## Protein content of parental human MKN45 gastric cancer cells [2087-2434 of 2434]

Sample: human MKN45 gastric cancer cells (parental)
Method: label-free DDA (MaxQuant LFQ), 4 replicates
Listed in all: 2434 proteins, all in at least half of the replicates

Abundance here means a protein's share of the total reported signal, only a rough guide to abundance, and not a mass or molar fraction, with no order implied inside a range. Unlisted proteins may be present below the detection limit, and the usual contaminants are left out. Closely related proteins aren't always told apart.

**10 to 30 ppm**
gene_name	protein_name
AARS2	Alanine--tRNA ligase, mitochondrial
ABCB8	Mitochondrial potassium channel ATP-binding subunit
ABHD14B	Putative protein-lysine deacylase ABHD14B
ABRACL	Costars family protein ABRACL
ACADSB	Short/branched chain specific acyl-CoA dehydrogenase, mitochondrial
ACOT8	Acyl-coenzyme A thioesterase 8
AGPAT3	1-acyl-sn-glycerol-3-phosphate acyltransferase gamma
AHCYL2	Adenosylhomocysteinase 3
ALG11	GDP-Man:Man(3)GlcNAc(2)-PP-Dol alpha-1,2-mannosyltransferase
ALG8	Dolichyl pyrophosphate Glc1Man9GlcNAc2 alpha-1,3-glucosyltransferase
ALYREF	THO complex subunit 4
AMFR	E3 ubiquitin-protein ligase AMFR
ANKFY1	Rabankyrin-5
ANKHD1/ANKRD17	Ankyrin repeat and KH domain-containing protein 1
ANO10	Anoctamin-10
ANP32B	Acidic leucine-rich nuclear phosphoprotein 32 family member B
ANXA6	Annexin A6
AP2A2	AP-2 complex subunit alpha-2
AP2S1	AP-2 complex subunit sigma
APOBEC3C	DNA dC->dU-editing enzyme APOBEC-3C
ARAF/RAF1	Serine/threonine-protein kinase A-Raf
ARAP1	Arf-GAP with Rho-GAP domain, ANK repeat and PH domain-containing protein 1
ARFGAP3	ADP-ribosylation factor GTPase-activating protein 3
ARL15	ADP-ribosylation factor-like protein 15
ARPC5L	Actin-related protein 2/3 complex subunit 5-like protein
ATP6V1G1	V-type proton ATPase subunit G 1
BAG3	BAG family molecular chaperone regulator 3
BCL2L13	Bcl-2-like protein 13
BPHL	Serine hydrolase BPHL
BPNT2	Golgi-resident adenosine 3',5'-bisphosphate 3'-phosphatase
C1GALT1C1	C1GALT1-specific chaperone 1
C2CD2	C2 domain-containing protein 2
C2CD2L	Phospholipid transfer protein C2CD2L
CAMK2G	Calcium/calmodulin-dependent protein kinase type II subunit gamma
CCDC127	Coiled-coil domain-containing protein 127
CDC42BPB	Serine/threonine-protein kinase MRCK beta
CDH17	Cadherin-17
CDK5	Cyclin-dependent kinase 5
CHCHD1	Small ribosomal subunit protein mS37
CHEK1	Serine/threonine-protein kinase Chk1
CHST14	Carbohydrate sulfotransferase 14
CLGN	Calmegin
CLNS1A	Methylosome subunit pICln
CLTA	Clathrin light chain A
CLUH	Clustered mitochondria protein homolog
CMC1	COX assembly mitochondrial protein homolog
CNNM3	Metal transporter CNNM3
COG5	Conserved oligomeric Golgi complex subunit 5
COMMD2	COMM domain-containing protein 2
COMTD1	Catechol O-methyltransferase domain-containing protein 1
COPS2	COP9 signalosome complex subunit 2
COQ5	2-methoxy-6-polyprenyl-1,4-benzoquinol methylase, mitochondrial
COX15	Heme A synthase COX15
CPOX	Oxygen-dependent coproporphyrinogen-III oxidase, mitochondrial
CTNNBL1	Beta-catenin-like protein 1
CUL4A	Cullin-4A
CYRIB	CYFIP-related Rac1 interactor B
DCP1A	mRNA-decapping enzyme 1A
DDT/DDTL	D-dopachrome decarboxylase
DDX20	Probable ATP-dependent RNA helicase DDX20
DHRS9	Dehydrogenase/reductase SDR family member 9
DIP2B	Disco-interacting protein 2 homolog B
DKC1	H/ACA ribonucleoprotein complex subunit DKC1
DUT	Deoxyuridine 5'-triphosphate nucleotidohydrolase, mitochondrial
DYNLT1	Dynein light chain Tctex-type 1
ECHDC1	Ethylmalonyl-CoA decarboxylase
EHBP1	EH domain-binding protein 1
ELOB	Elongin-B
EMC4	ER membrane protein complex subunit 4
EXOC6	Exocyst complex component 6
FA2H	Fatty acid 2-hydroxylase
FADS1	Acyl-CoA (8-3)-desaturase
FAM50A	Protein FAM50A
FAM83B	Protein FAM83B
FAM8A1	Protein FAM8A1
FHL2	Four and a half LIM domains protein 2
FLVCR1	Choline/ethanolamine transporter FLVCR1
FUT8	Alpha-(1,6)-fucosyltransferase
GALNT6	Polypeptide N-acetylgalactosaminyltransferase 6
GDAP1	Ganglioside-induced differentiation-associated protein 1
GFPT2	Glutamine--fructose-6-phosphate aminotransferase [isomerizing] 2
GHDC	GH3 domain-containing protein
GLB1	Beta-galactosidase
GLG1	Golgi apparatus protein 1
GLT8D1	Glycosyltransferase 8 domain-containing protein 1
GPR89A/GPR89B	Golgi pH regulator A
GPRC5C	G-protein coupled receptor family C group 5 member C
GPT2	Alanine aminotransferase 2
GPX4	Phospholipid hydroperoxide glutathione peroxidase GPX4
GSK3A	Glycogen synthase kinase-3 alpha
GTPBP10	GTP-binding protein 10
HACL1	2-hydroxyacyl-CoA lyase 1
HIBCH	3-hydroxyisobutyryl-CoA hydrolase, mitochondrial
HINT2	Adenosine 5'-monophosphoramidase HINT2
HMOX1	Heme oxygenase 1
HNRNPA0	Heterogeneous nuclear ribonucleoprotein A0
HTRA1	Serine protease HTRA1
IBA57	Iron-sulfur cluster assembly factor IBA57, mitochondrial
IGBP1	Immunoglobulin-binding protein 1
ILK	Scaffold protein ILK
ITPK1	Inositol-tetrakisphosphate 1-kinase
KALRN	Kalirin
KIF14	Kinesin-like protein KIF14
LIG1	DNA ligase 1
LNPK	Endoplasmic reticulum junction formation protein lunapark
LPCAT4	Lysophospholipid acyltransferase LPCAT4
LRRC40	Leucine-rich repeat-containing protein 40
LSG1	Large subunit GTPase 1 homolog
LSM14B	Protein LSM14 homolog B
LTV1	Protein LTV1 homolog
LUZP1	Leucine zipper protein 1
LYPLA1	Acyl-protein thioesterase 1
LYRM4	LYR motif-containing protein 4
M0QYT0	RRM domain-containing protein
MACC1	Metastasis-associated in colon cancer protein 1
MACO1	Macoilin
MAP1S	Microtubule-associated protein 1S
MCAT	Malonyl-CoA-acyl carrier protein transacylase, mitochondrial
MECR	Enoyl-[acyl-carrier-protein] reductase, mitochondrial
MLF2	Myeloid leukemia factor 2
MMUT	Methylmalonyl-CoA mutase, mitochondrial
MON2	Protein MON2 homolog
MPZL2	Myelin protein zero-like protein 2
MRM3	rRNA methyltransferase 3, mitochondrial
MRPL17	Large ribosomal subunit protein bL17m
MRPL27	Large ribosomal subunit protein bL27m
MRPL28	Large ribosomal subunit protein bL28m
MRPL30	Large ribosomal subunit protein uL30m
MRPL50	Large ribosomal subunit protein mL50
MRPL52	Large ribosomal subunit protein mL52
MRPL55	Large ribosomal subunit protein mL55
MRPL9	Large ribosomal subunit protein bL9m
MRPS18B	Small ribosomal subunit protein mS40
MRPS2	Small ribosomal subunit protein uS2m
MRPS24	Small ribosomal subunit protein uS3m
MRPS26	Small ribosomal subunit protein mS26
MRPS30	Large ribosomal subunit protein mL65
MRS2	Magnesium transporter MRS2 homolog, mitochondrial
MSH2	DNA mismatch repair protein Msh2
MTFP1	Mitochondrial fission process protein 1
MTHFD2	Bifunctional methylenetetrahydrofolate dehydrogenase/cyclohydrolase, mitochondrial
MTIF2	Translation initiation factor IF-2, mitochondrial
MTOR	Serine/threonine-protein kinase mTOR
MTPAP	Poly(A) RNA polymerase, mitochondrial
MTREX	Exosome RNA helicase MTR4
MYD88	Myeloid differentiation primary response protein MyD88
NASP	Nuclear autoantigenic sperm protein
NDC1	Nucleoporin NDC1
NDRG1	Protein NDRG1
NDUFAF3	NADH dehydrogenase [ubiquinone] 1 alpha subcomplex assembly factor 3
NDUFS8	NADH dehydrogenase [ubiquinone] iron-sulfur protein 8, mitochondrial
NFKB2	Nuclear factor NF-kappa-B p100 subunit
NOLC1	Nucleolar and coiled-body phosphoprotein 1
NSFL1C	NSFL1 cofactor p47
NUDT21	Cleavage and polyadenylation specificity factor subunit 5
NUP188	Nucleoporin NUP188
OXCT1	Succinyl-CoA:3-ketoacid coenzyme A transferase 1, mitochondrial
P4HA2	Prolyl 4-hydroxylase subunit alpha-2
PAFAH1B3	Platelet-activating factor acetylhydrolase IB subunit alpha1
PARVA	Alpha-parvin
PBK	Lymphokine-activated killer T-cell-originated protein kinase
PC	Pyruvate carboxylase, mitochondrial
PCCB	Propionyl-CoA carboxylase beta chain, mitochondrial
PCLAF	PCNA-associated factor
PEF1	Peflin
PIGO	GPI ethanolamine phosphate transferase 3, catalytic subunit
PIP4P1	Type 1 phosphatidylinositol 4,5-bisphosphate 4-phosphatase
PITPNB	Phosphatidylinositol transfer protein beta isoform
PLBD1	Phospholipase B-like 1
PLEK2	Pleckstrin-2
PNKD	Probable thioesterase PNKD
PNP	Purine nucleoside phosphorylase
POLRMT	DNA-directed RNA polymerase, mitochondrial
PPCS	Phosphopantothenate--cysteine ligase
PPP2CA/PPP2CB	Serine/threonine-protein phosphatase 2A catalytic subunit alpha isoform
PPP2R2A	Serine/threonine-protein phosphatase 2A 55 kDa regulatory subunit B alpha isoform
PPP3CA/PPP3CB	Protein phosphatase 3 catalytic subunit alpha
PPP6R1	Serine/threonine-protein phosphatase 6 regulatory subunit 1
PRKCD	Protein kinase C delta type
PRRC2A	Protein PRRC2A
PSMA3	Proteasome subunit alpha type-3
PSMB5	Proteasome subunit beta type-5
PSMD5	26S proteasome non-ATPase regulatory subunit 5
PTPMT1	Phosphatidylglycerophosphatase and protein-tyrosine phosphatase 1
PTPN2	Tyrosine-protein phosphatase non-receptor type 2
RAB27A	Ras-related protein Rab-27A
RAB38	Ras-related protein Rab-38
RAB9A	Ras-related protein Rab-9A
RAI14	Ankycorbin
RAP1A	Ras-related protein Rap-1A
RAVER1	Ribonucleoprotein PTB-binding 1
RBM25	RNA-binding protein 25
RBM3	RNA-binding protein 3
RBM47	RNA-binding protein 47
RIDA	2-iminobutanoate/2-iminopropanoate deaminase
RPRD1A	Regulation of nuclear pre-mRNA domain-containing protein 1A
SCPEP1	Retinoid-inducible serine carboxypeptidase
SDR16C5	Epidermal retinol dehydrogenase 2
SEC13	Protein SEC13 homolog
SELENOT	Thioredoxin reductase-like selenoprotein T
SFXN2	Sideroflexin-2
SGSM3	Small G protein signaling modulator 3
SH3BGRL3	SH3 domain-binding glutamic acid-rich-like protein 3
SH3BP1/BARGIN	SH3 domain-binding protein 1
SIGIRR	Single Ig IL-1-related receptor
SIL1	Nucleotide exchange factor SIL1
SLC12A4	Solute carrier family 12 member 4
SLC15A1	Solute carrier family 15 member 1
SLC25A17	Peroxisomal membrane protein PMP34
SLC25A32	Solute carrier family 25 member 32
SLC25A40	Mitochondrial glutathione transporter SLC25A40
SLC39A14	Metal cation symporter ZIP14
SLC4A7	Sodium bicarbonate cotransporter 3
SLC67A1	Solute carrier family 67 member A1
SMPD4	Sphingomyelin phosphodiesterase 4
SMU1	WD40 repeat-containing protein SMU1
SNAPIN	SNARE-associated protein Snapin
SNRPC	U1 small nuclear ribonucleoprotein C
SNRPD2	Small nuclear ribonucleoprotein Sm D2
SNU13	NHP2-like protein 1
SOAT1	Sterol O-acyltransferase 1
SPAG1	Sperm-associated antigen 1
SPRYD7	SPRY domain-containing protein 7
SRRM1	Serine/arginine repetitive matrix protein 1
SRSF9	Serine/arginine-rich splicing factor 9
SRXN1	Sulfiredoxin-1
STAT6	Signal transducer and activator of transcription 6
STX10	Syntaxin-10
STX6	Syntaxin-6
SUN2	SUN domain-containing protein 2
TARS2	Threonine--tRNA ligase, mitochondrial
TBC1D10B	TBC1 domain family member 10B
TIMM17B	Mitochondrial import inner membrane translocase subunit Tim17-B
TIMM22	Mitochondrial import inner membrane translocase subunit Tim22
TIMM9	Mitochondrial import inner membrane translocase subunit Tim9
TMEM164	Transmembrane protein 164
TMEM87A	Transmembrane protein 87A
TNFRSF10B	Tumor necrosis factor receptor superfamily member 10B
TNFRSF21	Tumor necrosis factor receptor superfamily member 21
TOLLIP	Toll-interacting protein
TPD52	Tumor protein D52
TRA2B	Transformer-2 protein homolog beta
TSN	Translin
TTYH3	Protein tweety homolog 3
TUBGCP3	Gamma-tubulin complex component 3
TWF2	Twinfilin-2
TXNL1	Thioredoxin-like protein 1
TYW1/TYW1B	S-adenosyl-L-methionine-dependent tRNA 4-demethylwyosine synthase TYW1
UBE2G2	Ubiquitin-conjugating enzyme E2 G2
UQCC1	Ubiquinol-cytochrome c reductase complex assembly factor 1
UTRN	Utrophin
VAC14	Protein VAC14 homolog
VPS11	Vacuolar protein sorting-associated protein 11 homolog
VPS16	Vacuolar protein sorting-associated protein 16 homolog
VPS26B	Vacuolar protein sorting-associated protein 26B
VPS29	Vacuolar protein sorting-associated protein 29
VRK1	Serine/threonine-protein kinase VRK1
VTI1A	Vesicle transport through interaction with t-SNAREs homolog 1A
WASHC5	WASH complex subunit 5
WDR45B	WD repeat domain phosphoinositide-interacting protein 3
WFS1	Wolframin
WRNIP1	ATPase WRNIP1
XPNPEP3	Xaa-Pro aminopeptidase 3
YIPF3	Protein YIPF3
YIPF6	Protein YIPF6
ZDHHC3	Palmitoyltransferase ZDHHC3

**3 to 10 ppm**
gene_name	description
ABCC4	ATP-binding cassette sub-family C member 4
ACSF3	Malonate--CoA ligase ACSF3, mitochondrial
AGRN	Agrin
AKR1A1	Aldo-keto reductase family 1 member A1
ALG12	Dol-P-Man:Man(7)GlcNAc(2)-PP-Dol alpha-1,6-mannosyltransferase
ALG6	Dolichyl pyrophosphate Man9GlcNAc2 alpha-1,3-glucosyltransferase
AP1G2	AP-1 complex subunit gamma-like 2
ARFRP1	ADP-ribosylation factor-related protein 1
ATP5IF1	ATPase inhibitor, mitochondrial
CAMLG	Guided entry of tail-anchored proteins factor CAMLG
CARHSP1	Calcium-regulated heat-stable protein 1
DCXR	L-xylulose reductase
DIS3	Exosome complex exonuclease RRP44
DRAP1	Dr1-associated corepressor
DTX3L	E3 ubiquitin-protein ligase DTX3L
DUSP23	Dual specificity protein phosphatase 23
FASTKD5	FAST kinase domain-containing protein 5, mitochondrial
GGA1	ADP-ribosylation factor-binding protein GGA1
GPC4	Glypican-4
GPR107	Protein GPR107
GPR180	Integral membrane protein GPR180
GXYLT1	Glucoside xylosyltransferase 1
HSDL1	Inactive hydroxysteroid dehydrogenase-like protein 1
KIAA1191	Putative monooxygenase p33MONOX
KIAA1217	Sickle tail protein homolog
LONP2	Lon protease homolog 2, peroxisomal
LRRC8A	Volume-regulated anion channel subunit LRRC8A
MIPEP	Mitochondrial intermediate peptidase
MRPL34	Large ribosomal subunit protein bL34m
MRPS10	Small ribosomal subunit protein uS10m
MRPS6	Small ribosomal subunit protein bS6m
MYO10	Unconventional myosin-X
NADK2	NAD kinase 2, mitochondrial
NAXE	NAD(P)H-hydrate epimerase
NT5C2	Cytosolic purine 5'-nucleotidase
NUBPL	Iron-sulfur cluster transfer protein NUBPL
PFDN5	Prefoldin subunit 5
PNPLA8	Calcium-independent phospholipase A2-gamma
POLD3	DNA polymerase delta subunit 3
PPP1R18	Phostensin
PRKACA	cAMP-dependent protein kinase catalytic subunit alpha
PRORP	Mitochondrial ribonuclease P catalytic subunit
PSIP1	PC4 and SFRS1-interacting protein
PTDSS2	Phosphatidylserine synthase 2
PXMP4	Peroxisomal membrane protein 4
RABL6	Rab-like protein 6
RCE1	CAAX prenyl protease 2
RHBDD2	Rhomboid domain-containing protein 2
RIN1	Ras and Rab interactor 1
RMND1	Required for meiotic nuclear division protein 1 homolog
RTF2	Replication termination factor 2
SDCBP2	Syntenin-2
SDR39U1	Epimerase family protein SDR39U1
SELENOI	Ethanolaminephosphotransferase 1
SF3A1	Splicing factor 3A subunit 1
SKP1	S-phase kinase-associated protein 1
SLC25A26	Mitochondrial S-adenosylmethionine carrier protein
SLC25A29	Mitochondrial basic amino acids transporter
SLC35B1	Solute carrier family 35 member B1
SLC38A10	Solute carrier family 38 member 10
SNRPA1	U2 small nuclear ribonucleoprotein A'
SNTB2	Beta-2-syntrophin
SPNS1	Protein spinster homolog 1
SSB	Lupus La protein
TBCC	Tubulin-specific chaperone C
TCIRG1	V-type proton ATPase 116 kDa subunit a 3
TFB2M	Dimethyladenosine transferase 2, mitochondrial
THYN1	Thymocyte nuclear protein 1
TMEM30B	Cell cycle control protein 50B
TMX4	Thioredoxin-related transmembrane protein 4
TPM2	Tropomyosin beta chain
TRIR	Telomerase RNA component interacting RNase
UNC93B1	Protein unc-93 homolog B1
UQCC2	Ubiquinol-cytochrome c reductase complex assembly factor 2
USP7	Ubiquitin carboxyl-terminal hydrolase 7
VPS39	Vam6/Vps39-like protein
WASHC2C/WASHC2A	WASH complex subunit 2C
WDR82	WD repeat-containing protein 82
XPOT	Exportin-T
YIPF2	Protein YIPF2
ZFYVE27	Protrudin

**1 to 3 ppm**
gene_name	protein
THOC2	THO complex subunit 2